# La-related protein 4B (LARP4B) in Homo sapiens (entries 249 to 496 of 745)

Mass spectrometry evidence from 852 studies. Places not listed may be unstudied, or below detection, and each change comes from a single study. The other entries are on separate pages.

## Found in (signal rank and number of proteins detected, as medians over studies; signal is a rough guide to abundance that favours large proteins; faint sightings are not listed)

  cancer-associated fibroblasts	no. 2500 of 6700 (2 studies, 1500 to 3400)
  ML-2 cells	no. 2300 of 5800 (1 study)
  JSQ-3 cells	no. 1700 of 3300 (1 study)
  SH-SY5Y cells	no. 2600 of 7500 (11 studies, middle half 2200 to 3000)
  PL-21 cells	no. 2300 of 5700 (1 study)
  colon goblet cells	no. 2500 of 6800 (1 study)
  Hs 578T cells	no. 2300 of 5600 (2 studies, 2200 to 2300)
  AML cells	no. 2300 of 5800 (4 studies, 1500 to 4000)
  MM6 cells	no. 2300 of 5900 (1 study)
  microglia	no. 2600 of 7200 (1 study)
  stem cell-derived islets	no. 2100 of 4700 (1 study)
  U1 cells (Homo sapiens with Human immunodeficiency virus 1)	no. 2500 of 6400 (1 study)
  A549 cells (Homo sapiens with Severe acute respiratory syndrome coronavirus 2)	no. 2100 of 4500 (3 studies, 1200 to 2100)
  IMR-90 cells	no. 2700 of 7500 (1 study)
  placenta barrier model	no. 2600 of 7000 (1 study)
  SKOV3-IP1 cells	no. 2500 of 6300 (1 study)
  HT-1080 cells	no. 2200 of 5000 (5 studies, 980 to 2800)
  SaOS-2 cells	no. 2600 of 7000 (1 study)
  OKF6/TERT1 cells	no. 2000 of 4100 (1 study)
  low-grade serous ovarian carcinoma cell lines	no. 2300 of 5500 (1 study)
  VCaP cells	no. 2500 of 6300 (2 studies, 2300 to 2600)
  midbrain organoids	no. 2500 of 6300 (1 study)
  CD8+ CAR-T cells	no. 2500 of 6400 (1 study)
  leukemic stem/progenitor cells	no. 2800 of 7800 (1 study)
  KYSE-270 cells	no. 2900 of 8300 (1 study)
  NCI-H1975 cells	no. 2800 of 7900 (1 study)
  SeAx cells	no. 1900 of 3500 (1 study)
  CFPAC-1 cells	no. 1400 of 2100 (1 study)
  retinal pigment epithelium	no. 2700 of 7100 (1 study)
  NCI-H838 cells	no. 1800 of 3100 (1 study)
  SK-MEL-239 cells	no. 2200 of 4700 (1 study)
  LX-2 cells	no. 2700 of 7300 (2 studies, 1300 to 4200)
  iPSC-derived macrophages	no. 2700 of 7200 (2 studies, 2500 to 2900)
  granulosa cells	no. 2400 of 5700 (1 study)
  testis	no. 2400 of 5700 (1 study)
  HFFF2 cells	no. 2600 of 6700 (1 study)
  pancreatic stellate cells	no. 2100 of 4200 (1 study)
  colorectal tumor	no. 2900 of 8000 (2 studies, 1400 to 4400)
  neural stem cells	no. 3000 of 8400 (2 studies, 2800 to 3100)
  RPTEC/TERT1 cells	no. 2100 of 4000 (1 study)
  SK-N-BE(2) cells	no. 2600 of 6600 (2 studies, 2500 to 2800)
  induced neurons	no. 2800 of 7600 (3 studies, 1800 to 4400)
  C-28/I2 cells	no. 2000 of 3800 (1 study)
  iPSC-derived microglia	no. 2600 of 6500 (3 studies, 1700 to 3200)
  LPS141 cells	no. 2700 of 6600 (1 study)
  BT40 cells	no. 2200 of 4600 (1 study)
  osteoblasts	no. 2700 of 7100 (1 study)
  HD-MB03 cells	no. 2200 of 4300 (2 studies, 1800 to 2600)
  IGROV1 cells	no. 2400 of 5200 (1 study)
  SKM-1 cells	no. 2500 of 6000 (1 study)
  brain endothelial cells	no. 3000 of 8500 (1 study)
  skin organoid epidermis	no. 2800 of 7100 (1 study)
  LS174T cells	no. 2300 of 4700 (2 studies, 2200 to 2300)
  tumor pericytes	no. 2500 of 5600 (1 study)
  SW1710 cells	no. 1700 of 2500 (1 study)
  breast tumor	no. 2300 of 4700 (4 studies, 2100 to 3300)
  pancreatic neuroendocrine neoplasm	no. 2800 of 7000 (1 study)
  HFE145 cells	no. 1600 of 2400 (1 study)
  MNT-1 cells	no. 2500 of 5800 (2 studies, 1500 to 3500)
  PeTa cells	no. 2000 of 3700 (1 study)
  OE19 cells	no. 1900 of 3200 (1 study)
  aortic endothelial cells	no. 3100 of 8600 (1 study)
  UMRC-2 cells	no. 1600 of 2400 (1 study)
  astrocytes (Homo sapiens with Severe acute respiratory syndrome coronavirus 2)	no. 2500 of 5600 (1 study)
  induced pluripotent stem cells	no. 2900 of 7800 (13 studies, middle half 2700 to 3300)
  astrocytes (Homo sapiens with Human immunodeficiency virus 1 with Severe acute respiratory syndrome coronavirus 2)	no. 2500 of 5600 (1 study)
  bone marrow plasma cells	no. 2400 of 4900 (2 studies, 1900 to 2900)
  PLB-985 cells	no. 2600 of 5900 (1 study)
  Patu-T cells	no. 1800 of 2800 (1 study)
  HPAF-II cells	no. 2400 of 4900 (1 study)
  EGI-1 cells	no. 2600 of 5800 (1 study)
  SCC61 cells	no. 1900 of 3300 (1 study)
  HepG2 cells	no. 2900 of 7200 (15 studies, middle half 2300 to 3200)
  embryoid bodies	no. 2900 of 7200 (1 study)
  N/TERT-1 keratinocytes	no. 2800 of 6900 (1 study)
  TEX cells	no. 2800 of 6800 (1 study)
  DLD-1 cells	no. 2300 of 4600 (7 studies, 1700 to 2900)
  RCC4 cells	no. 2700 of 6300 (1 study)
  kidney endothelial cells	no. 3100 of 8500 (1 study)
  MD55A3 cells	no. 3000 of 7700 (1 study)
  cultured breast cell line	no. 2900 of 6900 (1 study)
  T cells	no. 2300 of 4600 (4 studies, 2200 to 2500)
  EBC-1 cells	no. 2900 of 7100 (1 study)
  Panc-1 cells	no. 2800 of 6600 (5 studies, 2400 to 4400)
  SNU-387 cells	no. 2800 of 6300 (2 studies, 2300 to 3200)
  astrocytes	no. 2600 of 5600 (1 study)
  cervical squamous cell carcinoma cells	no. 2800 of 6300 (1 study)
  92-1 cells	no. 1900 of 2900 (1 study)
  MUTZ-3 cells	no. 2200 of 4200 (1 study)
  SW480 and SW620 cells	no. 2100 of 3700 (1 study)
  skin fibroblasts	no. 2300 of 4400 (7 studies, 1500 to 3000)
  urothelial tumor cells	no. 2100 of 3700 (1 study)
  HBEC3-KT cells	no. 2400 of 4600 (1 study)
  ovarian tumor	no. 3200 of 8100 (2 studies, 2600 to 3700)
  WaGa cells (Homo sapiens with Merkel cell polyomavirus)	no. 2300 of 4200 (1 study)
  ARPE-19 cells	no. 2800 of 6600 (2 studies, 2500 to 3200)
  cardiac organoids	no. 2900 of 6600 (1 study)
  SK-N-BE(2) cells (Homo sapiens with Human alphaherpesvirus 3)	no. 2600 of 5600 (1 study)
  lung adenocarcinoma cells	no. 3000 of 7100 (2 studies, 1800 to 4200)
  lung endothelial cells	no. 3300 of 8500 (1 study)
  mobilized peripheral blood CD34+ cells	no. 3200 of 8300 (1 study)
  embryonic stem cells	no. 3000 of 7200 (5 studies, 2600 to 3900)
  Ewing sarcoma xenograft tumors (Homo sapiens with Mus musculus)	no. 2700 of 5600 (1 study)
  H441 cells	no. 3200 of 7700 (2 studies, 3000 to 3300)
  Jurkat cells	no. 3000 of 7100 (10 studies, middle half 2600 to 3300)
  pancreatic cancer cell lines	no. 2100 of 3500 (1 study)
  coronary artery endothelial cells	no. 2500 of 4800 (2 studies, 2000 to 2900)
  HFF-1 cells	no. 2500 of 4700 (4 studies, 2100 to 3200)
  CD8+ T cells	no. 1900 of 2900 (1 study)
  pericytes (Homo sapiens with Severe acute respiratory syndrome coronavirus 2)	no. 2900 of 6500 (1 study)
  Huh7 xenograft tumor (Homo sapiens with Mus musculus)	no. 2400 of 4400 (1 study)
  MelJuSo cells	no. 2900 of 6700 (1 study)
  pluripotent stem cells	no. 2700 of 5600 (1 study)
  PNT1A cells	no. 2600 of 5300 (1 study)
  umbilical vein endothelial cells	no. 2800 of 5900 (3 studies, 2600 to 3100)
  iPSC-derived cardiac cells	no. 3000 of 6800 (1 study)
  UPMM2 cells	no. 2000 of 3000 (1 study)
  colorectal adenoma	no. 2600 of 5200 (2 studies, 2500 to 2700)
  ovarian carcinoma	no. 2400 of 4400 (1 study)
  liver sinusoidal endothelial cells	no. 3000 of 6800 (1 study)
  WM239A cells	no. 3100 of 7200 (1 study)
  U251 cells	no. 3000 of 6600 (2 studies, 2900 to 3100)
  BeWo b30 cells	no. 2300 of 4000 (1 study)
  HGEK-16 gingival keratinocytes	no. 2000 of 3100 (1 study)
  BE(2)-C cells	no. 3200 of 7400 (1 study)
  Ewing sarcoma cells	no. 3100 of 7300 (1 study)
  liver endothelial cells	no. 3400 of 8400 (1 study)
  HFF-1 cells (Homo sapiens with Human betaherpesvirus 5)	no. 2600 of 5100 (1 study)
  pericytes (Homo sapiens with Human immunodeficiency virus 1 with Severe acute respiratory syndrome coronavirus 2)	no. 3000 of 6500 (1 study)
  soleus muscle	no. 2800 of 5800 (1 study)
  oral squamous cell carcinoma	no. 2500 of 4600 (1 study)
  liver spheroids	no. 2900 of 5900 (1 study)
  HUVEC-CS cells	no. 2900 of 5900 (1 study)
  RPE1 cells	no. 2600 of 5100 (2 studies, 2300 to 3000)
  HGEK-16 gingival keratinocytes (Homo sapiens with Aggregatibacter actinomycetemcomitans)	no. 2100 of 3300 (1 study)
  transplanted colon organoids	no. 3100 of 6700 (1 study)
  cardiac endothelial cells	no. 3400 of 8400 (1 study)
  KURAMOCHI cells	no. 2700 of 5100 (1 study)
  pancreatic tumor	no. 3400 of 8200 (2 studies, 2100 to 4700)
  lentoid bodies	no. 3500 of 8700 (1 study)
  Caki-1 cells	no. 2200 of 3400 (1 study)
  bronchoalveolar lavage fluid	no. 2500 of 4600 (1 study)
  NT2-D1 cells	no. 2600 of 4800 (1 study)
  blood outgrowth endothelial cells	no. 3400 of 8300 (1 study)
  vertebra	no. 2800 of 5700 (1 study)
  kidney tubulointerstitium	no. 3100 of 6800 (1 study)
  lung	no. 3500 of 8800 (3 studies, 2900 to 3800)
  HGEK-16 gingival keratinocytes (Homo sapiens with Aggregatibacter aphrophilus)	no. 2200 of 3300 (1 study)
  dermal microvascular endothelial cells	no. 3100 of 6700 (2 studies, 2000 to 4200)
  stratum corneum	no. 2300 of 3500 (1 study)
  JeKo-1 cells	no. 2800 of 5500 (1 study)
  iPSC-derived cardiomyocytes	no. 3100 of 6500 (3 studies, 2600 to 3500)
  HEK293A cells	no. 2500 of 4400 (1 study)
  brain microvascular endothelial cells	no. 2700 of 4900 (5 studies, 2100 to 2900)
  keratinocytes	no. 2500 of 4200 (4 studies, 1100 to 2600)
  cultured adipocytes	no. 3000 of 6000 (1 study)
  HGEK-16 gingival keratinocytes (Homo sapiens with Aggregatibacter aphrophilus with Aggregatibacter actinomycetemcomitans)	no. 2200 of 3300 (1 study)
  pericytes	no. 3100 of 6500 (1 study)
  Huh7 cells (Homo sapiens with SARS coronavirus)	no. 3100 of 6500 (1 study)
  dermal lymphatic endothelial cells	no. 2700 of 4600 (1 study)
  CD34+ hematopoietic stem/progenitor cells	no. 3300 of 7000 (1 study)
  HEL cells	no. 2900 of 5500 (1 study)
  UPMM3 cells	no. 2200 of 3200 (1 study)
  monocyte-derived macrophages	no. 3000 of 5800 (5 studies, 2600 to 3700)
  MKL-1 cells (Homo sapiens with Merkel cell polyomavirus)	no. 2500 of 3900 (1 study)
  myoblasts	no. 2300 of 3400 (1 study)
  iPSC-derived neuronal cells	no. 3500 of 7600 (1 study)
  kidney organoids	no. 2300 of 3500 (1 study)
  pancreatic islets	no. 2900 of 5200 (2 studies, 2100 to 3700)
  induced hepatocytes	no. 3000 of 5900 (1 study)
  SK-MEL-28 cells	no. 4200 of 11000 (1 study)
  HCCLM3 cells	no. 3100 of 5800 (1 study)
  N/TERT keratinocytes	no. 2800 of 4700 (1 study)
  Capan-2 cells	no. 2800 of 4900 (1 study)
  THP-1 cells (Homo sapiens with Semliki Forest virus)	no. 2800 of 4900 (1 study)
  endothelial colony forming cells	no. 3700 of 8300 (1 study)
  monocytes	no. 2500 of 3900 (1 study)
  NIH:OVCAR-3 cells	no. 2900 of 4900 (1 study)
  Merkel cell carcinoma xenograft tumor (Homo sapiens with Mus musculus)	no. 4200 of 11000 (1 study)
  epidermis of skin equivalent	no. 2500 of 3700 (1 study)
  HMC3 cells	no. 3700 of 8100 (2 studies, 3500 to 3900)
  SK-HEP-1 cells	no. 2500 of 3600 (1 study)
  brain	no. 2600 of 3800 (1 study)
  peripheral blood leukemia cells	no. 3100 of 5600 (3 studies, 3000 to 3200)
  iPSC-derived midbrain progenitor cells	no. 3400 of 6700 (1 study)
  head and neck squamous cell carcinoma tumor	no. 4000 of 9200 (1 study)
  naive pluripotent stem cells	no. 2800 of 4300 (1 study)
  NBL-S cells	no. 2700 of 3900 (1 study)
  iPSC-derived astrocytes (Homo sapiens with JC polyomavirus)	no. 3700 of 7600 (1 study)
  peripheral blood AML blasts	no. 3200 of 5500 (1 study)
  iPSC-derived dopaminergic neurons	no. 4000 of 8800 (1 study)
  cortical organoids	no. 3200 of 5500 (2 studies, 2300 to 4100)
  dentate gyrus	no. 3000 of 4900 (1 study)
  telencephalic organoids	no. 3300 of 5900 (1 study)
  hepatic stellate cells	no. 3500 of 6400 (1 study)
  bladder cancer cell lines	no. 3000 of 4900 (1 study)
  germinal vesicle oocytes	no. 3400 of 6000 (1 study)
  U2OS cells	no. 3800 of 7800 (6 studies, 3200 to 4700)
  melanoma	no. 3800 of 7400 (2 studies, 3700 to 3900)
  HPNE cells	no. 3100 of 4900 (1 study)
  organotypic epidermis	no. 3600 of 6700 (1 study)
  liver	no. 3200 of 5300 (4 studies, 2700 to 3600)
  neural progenitor cells	no. 3800 of 7300 (3 studies, 3200 to 3900)
  kidney cortex	no. 3500 of 6200 (1 study)
  pancreas	no. 3600 of 6300 (2 studies, 3300 to 3800)
  DAOY cells	no. 3500 of 5900 (2 studies, 2200 to 4700)
  bone marrow mesenchymal stromal cells	no. 3400 of 5800 (1 study)
  bronchial epithelial cells (Homo sapiens with Severe acute respiratory syndrome coronavirus 2)	no. 3300 of 5400 (1 study)
  gingival fibroblasts (Homo sapiens with Human alphaherpesvirus 1)	no. 3200 of 5200 (1 study)
  skeletal muscle	no. 3200 of 5100 (1 study)
  lung tumor	no. 3700 of 6800 (2 studies, 3100 to 4400)
  breast	no. 3700 of 6600 (2 studies, 2400 to 5100)
  skull	no. 3300 of 5100 (1 study)
  colon	no. 3500 of 5800 (2 studies, 3300 to 3800)
  stem cell-derived cerebral organoids	no. 3500 of 5600 (1 study)
  cerebral organoids	no. 3700 of 6500 (6 studies, 1300 to 5200)
  bile duct	no. 3200 of 4600 (1 study)
  iPSC-derived astrocytes	no. 3900 of 6900 (3 studies, 2900 to 4600)
  GAMG cells	no. 4000 of 7400 (1 study)
  bronchial epithelial cells (Homo sapiens with Severe acute respiratory syndrome-related coronavirus)	no. 3500 of 5400 (1 study)
  A673 cells	no. 3700 of 5900 (2 studies, 3200 to 4100)
  exocrine pancreas	no. 4000 of 6700 (1 study)
  A549-ACE2 cells (Homo sapiens with Severe acute respiratory syndrome-related coronavirus)	no. 3600 of 5700 (1 study)
  liver metastasis	no. 4100 of 7000 (1 study)
  CD4+ CAR-T cells	no. 3500 of 5100 (1 study)
  SW480 cells	no. 4200 of 7400 (6 studies, 1300 to 4600)
  synovial fibroblasts	no. 3800 of 6000 (1 study)
  CD4+CCR6+ T cells	no. 3500 of 5000 (1 study)
  medulloblastoma tumor	no. 4500 of 8300 (1 study)
  differentiated neural progenitor cells	no. 3800 of 5900 (1 study)
  iPSC-derived myoblasts	no. 3700 of 5700 (1 study)
  prefrontal cortex	no. 4700 of 8500 (1 study)
  medulloblastoma	no. 4500 of 7700 (2 studies, 4400 to 4500)
  synovial membrane	no. 4300 of 7000 (1 study)
  jejunal enterocytes	no. 4100 of 6200 (1 study)
  jejunal mucosa	no. 4200 of 6400 (1 study)
  skin tumor	no. 4200 of 6500 (1 study)
  NCI-H1568 cells	no. 4400 of 7200 (1 study)
  peripheral blood mononuclear cells	no. 4200 of 6300 (3 studies, 3300 to 4200)
  choroid plexus organoids	no. 4200 of 6300 (1 study)
  prostate cancer organoids	no. 4600 of 7100 (1 study)
  iPSC-derived midbrain dopaminergic neurons	no. 4500 of 6800 (2 studies, 4300 to 4800)

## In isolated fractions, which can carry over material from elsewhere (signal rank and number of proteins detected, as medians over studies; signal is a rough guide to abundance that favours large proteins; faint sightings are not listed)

  HEK293F cells, sucrose cushion pellet	no. 320 of 2000 (1 study)
  K562 cells, NP-40-soluble fraction	no. 990 of 5400 (1 study)
  fibroblasts, organelles (Homo sapiens with Murine respirovirus)	no. 1300 of 6700 (1 study)
  fibroblasts, organelles	no. 1400 of 6700 (1 study)
  HEK293T cells, microsomes	no. 1500 of 6400 (1 study)
  foreskin fibroblasts, cytoplasm	no. 1700 of 5900 (1 study)